NAD9, NADH dehydrogenase [ubiquinone] iron-sulfur protein 3, Arabidopsis thaliana

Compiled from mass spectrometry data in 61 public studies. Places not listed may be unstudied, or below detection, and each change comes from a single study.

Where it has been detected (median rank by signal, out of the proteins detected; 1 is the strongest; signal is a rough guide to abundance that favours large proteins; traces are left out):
• leaf trichomes [#180 of 940 (1 study)]
• seed [#580 of 7800 (1 study)]
• mature pollen [#480 of 3700 (1 study)]
• whole plant [#830 of 4900 (3 studies, 760 to 1600)]
• dry seed [#710 of 2800 (1 study)]
• cultured cells [#840 of 3500 (3 studies, 700 to 1500)]
• shoot [#1000 of 4100 (4 studies, 600 to 1900)]
• root [#1300 of 5700 (6 studies, 460 to 3500)]
• seedling [#1100 of 4000 (17 studies, middle half 900 to 1400)]
• leaf [#850 of 2100 (13 studies, middle half 630 to 1100)]
• embryo [#820 of 1900 (1 study)]
• rosette [#1400 of 4600 (2 studies, 1400 to 1500)]
• leaf epidermis (Arabidopsis thaliana with Fusarium graminearum) [#1400 of 3600 (1 study)]
• cell suspension culture [#1700 of 4800 (1 study)]
• leaf epidermis [#1600 of 3700 (1 study)]
• seedling (Arabidopsis thaliana with Actinacidiphila bryophytorum) [#1400 of 2400 (1 study)]
• seedling (Arabidopsis thaliana with Actinacidiphila cocklensis) [#1400 of 2400 (1 study)]

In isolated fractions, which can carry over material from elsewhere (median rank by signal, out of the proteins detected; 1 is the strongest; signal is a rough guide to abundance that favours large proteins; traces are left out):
• root, plasma membrane [#190 of 4800 (1 study)]
• inflorescence, nuclei-enriched extract [#330 of 3200 (1 study)]
• seed, polysomes [#450 of 5300 (1 study)]
• pollen, mitochondria [#190 of 880 (1 study)]
• hypocotyl, membranes [#200 of 910 (1 study)]
• chloroplasts [#450 of 3700 (1 study)]
• seed, monosomes [#660 of 6300 (1 study)]
• leaf, membranes [#710 of 2600 (1 study)]
• leaf, cell wall [#670 of 2300 (1 study)]
• cell suspension culture, soluble fraction [#1600 of 6000 (1 study)]

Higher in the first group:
• lincomycin vs untreated, in Col-0, in 6-day-old Arabidopsis thaliana Col-0 seedlings: 1.6x (n=3)

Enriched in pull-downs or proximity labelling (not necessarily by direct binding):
• GFP-AGO1 pull-down vs Col-0 (no GFP) control pull-down, both after 1 h at 37°C, in anti-GFP pull-downs from Arabidopsis thaliana seedlings: 3.8x (n=4)
• PNET1-TurboID pull-down vs wild type, in streptavidin pull-downs of biotinylated proteins from 4-day-old Arabidopsis thaliana seedlings: quantified only in PNET1-TurboID (n=2)
• AtMC3-GFP pull-down vs wild-type (no GFP) pull-down, both after water withdrawal for 5 days, in anti-GFP pull-downs from 3-week-old Arabidopsis thaliana plants: 18x (n=4)